## Mothers against decapentaplegic homolog 2 (Smad2), Mus musculus

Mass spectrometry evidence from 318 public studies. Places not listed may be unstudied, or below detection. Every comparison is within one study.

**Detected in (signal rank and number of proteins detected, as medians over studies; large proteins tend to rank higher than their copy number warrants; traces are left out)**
- mini-oocytes	#370 of 6000 (1 study)
- lineage-negative bone marrow cells	#370 of 4000 (1 study)
- small cell lung cancer cells	#540 of 5700 (1 study)
- C2C12 cells	#1000 of 7200 (1 study)
- tendon	#610 of 2300 (1 study)
- mast cells	#1200 of 6600 (1 study)
- Hepa 1-6 cells	#1500 of 6100 (2 studies, 1500 to 1600)
- visceral adipose tissue	#1600 of 6300 (2 studies, 800 to 2300)
- spinal cord macrophages	#1900 of 8400 (1 study)
- subcutaneous adipose tissue	#1600 of 6200 (2 studies, 780 to 2500)
- blood myeloid cells	#1600 of 6000 (1 study)
- CLU177 cells	#1400 of 4100 (1 study)
- quadriceps muscle	#1400 of 4000 (1 study)
- AML12 cells	#1400 of 3700 (1 study)
- oocytes	#1400 of 3700 (3 studies, 840 to 1900)
- stomach	#2000 of 7700 (3 studies, 1900 to 3100)
- gonadal white adipocytes	#2100 of 7600 (1 study)
- kidney glomerulus	#2200 of 8800 (1 study)
- kidney medullary cells	#1600 of 4200 (1 study)
- bone marrow inflammatory monocytes	#2000 of 6700 (1 study)
- thymus	#2200 of 7900 (2 studies, 1700 to 2800)
- retinal progenitor cells	#1800 of 4700 (1 study)
- dorsal root ganglion	#2400 of 8800 (2 studies, 1800 to 3000)
- skin fibroblasts	#1900 of 5400 (1 study)
- full-grown oocytes	#1600 of 3800 (2 studies, 1000 to 2200)
- preMegE bone marrow progenitors	#1700 of 4200 (1 study)
- reprogrammed hepatocytes	#1600 of 3800 (1 study)
- abscess interface (Mus musculus with Staphylococcus aureus)	#1300 of 2200 (1 study)
- blood progenitor cells	#2400 of 8300 (1 study)
- spermatogonia	#2100 of 5900 (2 studies, 1700 to 2500)
- pancreatic cancer cells	#2300 of 7100 (1 study)
- neural stem cells	#2100 of 6200 (2 studies, 1500 to 2800)
- 3T3-L1 adipocytes	#1500 of 3000 (1 study)
- embryonic cerebral cortex	#2100 of 6200 (2 studies, 2000 to 2300)
- spleen T cells	#1600 of 3300 (1 study)
- head	#2100 of 5800 (1 study)
- hypothalamus	#2200 of 6300 (3 studies, 1500 to 3500)
- calvarial osteoblasts	#1900 of 4800 (1 study)
- Pfa1 cells	#1800 of 4100 (1 study)
- spermatocytes	#2300 of 7000 (1 study)
- pancreatic epithelial cells	#2100 of 5400 (1 study)
- kidney abscess (Mus musculus with Staphylococcus aureus)	#1300 of 2100 (1 study)
- ML-1 cells	#2400 of 7000 (1 study)
- Pfa1 embryonic fibroblasts	#1500 of 2800 (1 study)
- NSC-34 cells	#2300 of 6300 (1 study)
- lens fiber cells	#1400 of 2300 (1 study)
- small intestine	#2400 of 6900 (1 study)
- nucleus pulposus	#1900 of 4300 (1 study)
- ileum	#2300 of 6100 (1 study)
- intestinal epithelial cells	#2500 of 7300 (1 study)
- microglia	#2400 of 6600 (6 studies, 1300 to 3900)
- astrocytes	#2500 of 6800 (2 studies, 750 to 4200)
- cardiac outflow tract	#2400 of 6200 (1 study)
- activated B cells	#2700 of 7800 (2 studies, 2400 to 3000)
- nucleus accumbens	#2200 of 5400 (1 study)
- distal colon	#2400 of 6000 (1 study)
- NIH-3T3 cells	#2500 of 6800 (2 studies, 1900 to 3100)
- preCFU-E bone marrow progenitors	#2000 of 4400 (1 study)
- neuroblastoma tumor	#2800 of 8200 (2 studies, 1800 to 3800)
- GT1-7 cells	#1900 of 3700 (1 study)
- cortical astrocytes	#2500 of 6500 (1 study)
- cytotoxic T cells	#2500 of 6600 (5 studies, 2300 to 2900)
- inhibitory forebrain neurons	#1900 of 3800 (1 study)
- primary neurons	#3000 of 9200 (1 study)
- immortalized macrophages	#2200 of 4900 (1 study)
- Hoxb8-derived macrophages	#2300 of 5100 (2 studies, 2000 to 2600)
- MutuDC cells	#2600 of 6400 (1 study)
- intestine	#2800 of 7600 (3 studies, 2200 to 2900)
- embryonic fibroblasts	#2400 of 5500 (19 studies, middle half 2200 to 2700)
- T cells	#2700 of 6800 (2 studies, 2400 to 3000)
- embryo	#2500 of 5700 (1 study)
- muscle stem cells	#2500 of 5900 (2 studies, 2300 to 2700)
- pancreatic islets	#2500 of 5900 (3 studies, 2500 to 3700)
- hepatoma cells	#3100 of 8600 (1 study)
- gastric epithelial cells	#2200 of 4400 (1 study)
- sciatic nerve	#2300 of 4900 (4 studies, 1400 to 2900)
- neocortex	#2400 of 5100 (1 study)
- N9 microglia	#2700 of 6300 (1 study)
- pluripotent stem cells	#2800 of 7000 (1 study)
- fibroblasts	#3000 of 7900 (1 study)
- bone marrow monocytes	#2200 of 4100 (1 study)
- LLC cells	#2500 of 5500 (1 study)
- peripheral nerve	#1800 of 2900 (1 study)
- late 1-cell embryo	#2500 of 5200 (2 studies, 2000 to 3000)
- CD8+ T cells	#2900 of 7100 (9 studies, middle half 2400 to 3100)
- lymph node T cells	#2900 of 7000 (1 study)
- iKras PDAC cells	#2500 of 5100 (1 study)
- glomerulus	#2900 of 7400 (2 studies, 2700 to 3100)
- brown adipose tissue	#2700 of 6000 (5 studies, 1400 to 3700)
- proximal colon	#2700 of 5900 (1 study)
- C2C12 myotubes	#2500 of 5300 (2 studies, 2300 to 2800)
- spinal cord stem cell cultures	#3100 of 7700 (1 study)
- pre-B cells	#1900 of 3100 (1 study)
- RAW264.7 cells	#2500 of 5100 (2 studies, 2200 to 2800)
- brain	#2900 of 6900 (14 studies, middle half 2100 to 4100)
- marginal zone B cells	#2500 of 4900 (1 study)
- splenic marginal zone B cells	#2500 of 4900 (1 study)
- bEnd.3 cells	#2600 of 5300 (2 studies, 2300 to 2800)
- testis	#3000 of 7200 (5 studies, 1800 to 4000)
- hippocampal neurons	#3300 of 8000 (1 study)
- Ba/F3 cells	#2600 of 4900 (1 study)
- subcutaneous white adipose tissue	#2800 of 5900 (2 studies, 1900 to 3700)
- mIMCD-3 cells	#2600 of 5100 (2 studies, 2600 to 2700)
- cerebellum	#2900 of 6000 (4 studies, 2000 to 3500)
- bone marrow pro/pre-B cells	#2400 of 4200 (1 study)
- gastruloids	#2600 of 5000 (1 study)
- bone marrow	#3200 of 7600 (2 studies, 3200 to 3300)
- heart	#2600 of 4900 (5 studies, 1700 to 3300)
- skeletal muscle	#3000 of 6500 (3 studies, 2600 to 3900)
- MH22a cells	#3000 of 6300 (1 study)
- cortical neurons	#2900 of 6200 (4 studies, 2400 to 5900)
- spleen B cells	#2900 of 5900 (2 studies, 2800 to 2900)
- MEF cells	#2700 of 5100 (1 study)
- B cells	#3100 of 6800 (2 studies, 2400 to 3800)
- preosteoclasts	#2900 of 5600 (1 study)
- lung neutrophils	#2500 of 4200 (1 study)
- colon	#3500 of 8200 (4 studies, 2700 to 4600)
- spleen	#3500 of 8100 (7 studies, 1800 to 5100)
- bone marrow-derived macrophages	#3100 of 6300 (5 studies, 2200 to 3900)
- KPK cells	#2400 of 3700 (1 study)
- colon epithelial cells	#2700 of 4700 (1 study)
- retina	#3000 of 5800 (7 studies, 1500 to 4500)
- KP-1 cells	#2400 of 3600 (1 study)
- kidney	#3300 of 6600 (11 studies, middle half 2800 to 3800)
- cerebral cortex	#3300 of 6800 (4 studies, 2900 to 5100)
- Th2 cells	#3400 of 7200 (2 studies, 2900 to 3900)
- embryonic stem cells	#2900 of 5200 (21 studies, middle half 2300 to 3100)
- bone marrow neutrophils	#2600 of 4200 (1 study)
- lung	#3700 of 8200 (6 studies, 1900 to 5700)
- large intestine	#3500 of 7300 (1 study)
- activated splenocytes	#2900 of 5000 (1 study)
- γδT17 cells	#3300 of 6100 (1 study)
- left ventricle	#3000 of 5000 (2 studies, 2500 to 3500)
- Neuro-2a cells	#3500 of 6900 (3 studies, 1800 to 4700)
- hippocampus	#3300 of 6000 (9 studies, middle half 2800 to 3600)
- IMG microglial cells	#3800 of 7700 (2 studies, 3500 to 4000)
- forebrain excitatory neurons	#2900 of 4700 (1 study)
- late 2-cell embryo	#3100 of 5200 (2 studies, 2600 to 3600)
- aorta	#3000 of 4800 (1 study)
- thalamus	#4100 of 8800 (1 study)
- thoracic aorta	#3800 of 7900 (1 study)
- cecum	#2800 of 4200 (1 study)
- Hoxb8 progenitor cells	#3000 of 4800 (1 study)
- striatum	#3700 of 7200 (4 studies, 2600 to 6000)
- kidney tubules	#3400 of 6100 (2 studies, 3000 to 3800)
- pancreas	#3800 of 7400 (2 studies, 3300 to 4300)
- liver	#3600 of 6500 (23 studies, middle half 2900 to 4000)
- small intestine epithelium	#3100 of 4900 (1 study)
- macrophages	#3300 of 5500 (2 studies, 3100 to 3500)
- colon epithelium (Mus musculus with Citrobacter rodentium)	#3600 of 6300 (1 study)
- LM3 cells	#3400 of 5800 (1 study)
- ovary	#3700 of 6900 (2 studies, 3600 to 3800)
- liver sinusoidal endothelial cells	#3600 of 6500 (1 study)
- CD4+ T cells	#3800 of 7100 (6 studies, 2100 to 4900)
- intestinal organoids	#3300 of 5300 (2 studies, 2500 to 4100)
- immortalized bone marrow-derived macrophages	#3400 of 5400 (2 studies, 2500 to 4200)
- BV-2 cells	#3900 of 7100 (2 studies, 3100 to 4700)
- lung adenocarcinoma cells	#3500 of 5500 (1 study)
- pancreatic cancer organoids	#3300 of 5100 (1 study)
- lung tumor	#3500 of 5500 (1 study)
- CGR8 cells	#3700 of 6000 (1 study)
- B16 cells	#3600 of 5600 (1 study)
- gonadal adipose tissue	#3900 of 6400 (1 study)
- heart left ventricle	#3500 of 5000 (1 study)
- pericytes	#3500 of 5000 (1 study)
- cultured microglia	#4200 of 7000 (1 study)
- round spermatids	#4200 of 7000 (1 study)
- somites	#4600 of 7800 (1 study)
- splenic red pulp macrophages	#4200 of 6400 (1 study)
- posterior presomitic mesoderm	#4700 of 7800 (1 study)
- podocytes	#4600 of 7400 (1 study)
- anterior presomitic mesoderm	#4700 of 7800 (1 study)
- lung fibroblasts	#4500 of 7100 (1 study)
- tenocytes	#4200 of 6200 (1 study)
- Th17 cells	#4200 of 6000 (1 study)
- hepatocytes	#4900 of 7700 (2 studies, 4400 to 5300)
- peritoneal macrophages	#4700 of 6800 (1 study)
- glomeruli	#5700 of 9700 (1 study)

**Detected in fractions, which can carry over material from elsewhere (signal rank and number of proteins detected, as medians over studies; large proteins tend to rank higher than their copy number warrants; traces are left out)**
- C2C12 cells, cytoplasm	#970 of 6900 (1 study)
- bone marrow, cytoplasm	#1300 of 7300 (1 study)
- bone marrow neutrophils, neutrophil extracellular traps	#1300 of 4600 (1 study)
- C2C12 cells, nucleus	#1500 of 5800 (1 study)
- embryonic stem cells, chromatin	#1800 of 7900 (1 study)

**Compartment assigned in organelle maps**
- cytoplasm	liver

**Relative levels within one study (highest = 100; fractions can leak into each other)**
- microglia 100, cultured microglia 43, BV-2 cells 29

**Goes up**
- LPS + IL-4 stimulation vs naive [primary B cells from mouse lymph nodes, activated in culture]: 3.4-fold (n=3)
- LPS and IL-4 (24 h) vs naive [CD19+ B cells sorted from lymph nodes of adult C57BL/6 mice]: 1.7-fold (n=3)
- ethanol vs untreated, in wild-type cells [mouse kidney medullary (KM) cells]: 1.9-fold (n=3)
- late 1-cell embryo vs MII oocyte [mouse oocytes and preimplantation embryos]: 8.2-fold (n=3)
- hepatocyte-specific Atg7 knockout vs control [cytoplasmic fraction of livers from 3-month-old C57BL/6 mice]: 1.7-fold
- hepatocyte Atg7 knockout with p62 S351A vs control [cytoplasmic fraction of livers from 3-month-old C57BL/6 mice]: 1.6-fold
- tirapazamine-resistant subline (kept in 5 µM tirapazamine) vs parental line [mouse MH22a hepatoma cells]: 1.4-fold (n=3)
- 4F mini-oocytes (day 21) vs in vivo fully grown oocytes [oocyte-like cells (mini-oocytes) induced in culture from mouse embryonic stem cells vs fully grown oocytes collected from ovaries of mice]: 3.2-fold (n=3)

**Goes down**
- rapamycin vs no rapamycin, both with anti-IgM + anti-CD40 + IL-4 [primary B cells from mouse lymph nodes, activated in culture]: 1.9-fold (n=3)
- wild-type C. rodentium-attached cells (6 dpi) vs uninfected [EpCAM+ colonic epithelial cells sorted from distal colon of C57BL/6 mice]: 2-fold (n=3)
- CRM12 C. rodentium-attached cells (6 dpi) vs uninfected [EpCAM+ colonic epithelial cells sorted from distal colon of C57BL/6 mice]: 1.8-fold (n=3)
- ZNG1 mutant vs wild type, both with Beng50 [cultured mouse cells with mutant ZNG1 vs cultured mouse cells with wild-type ZNG1]: 2.1-fold (n=4)
- 48 h of epiblast-like cell induction vs untreated [mouse embryonic stem cells (E14TG2a) differentiated towards epiblast-like cells]: 1.8-fold (n=4)
- 72 h of epiblast-like cell induction vs untreated [mouse embryonic stem cells (E14TG2a) differentiated towards epiblast-like cells]: 1.8-fold (n=4)
- 4 weeks vs 1 week of age [kidney of C57BL/6J mice]: 1.6-fold (n=10)
- p62 T352A knock-in vs p62 wild type, both with hepatocyte Atg7 knockout [cytoplasmic fraction of livers from 3-month-old C57BL/6 mice]: 1.6-fold
- APP NL-G-F knock-in vs wild type, 12 months old [CD11b-positive microglia isolated from cerebrum of mice]: 1.6-fold (n=3)
- postnatal day 15 vs day 10 [oocytes isolated from mouse ovaries]: 2-fold (n=6)
- IFN-γ activation vs resting [phagosomes isolated from RAW264.7 mouse macrophages]: 1.8-fold (n=3)

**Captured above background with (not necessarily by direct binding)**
- HA-IKZF1 wild-type pull-down vs control cells pull-down [anti-HA pull-downs from mouse B3 pre-B cells]: quantified only in IKZF1 wild type (n=3)
- PSD95 intrabody-TurboID vs control TurboID, wild-type mice, 6 months [biotinylated proteins captured from hippocampal CA1 pyramidal neurons of mice]: quantified only in WT 6m PSD95 (n=4)

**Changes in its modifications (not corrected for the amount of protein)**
- T8 phosphorylation (Q62432): day 3 vs day 1 after plating, Erk1 R84H [mouse NIH3T3 cell clones stably expressing human Erk1]: 5.5-fold higher (n=3)
- Y165 phosphotyrosine (Q62432): Fgfr2 lacking exon 18 vs full-length Fgfr2 [mouse NMuMG mammary epithelial cells stably expressing the indicated construct]: 2.1-fold higher (n=3)
- Y366 phosphotyrosine (Q62432): Fgfr2 lacking exon 18 vs full-length Fgfr2 [mouse NMuMG mammary epithelial cells stably expressing the indicated construct]: 3.1-fold higher (n=3)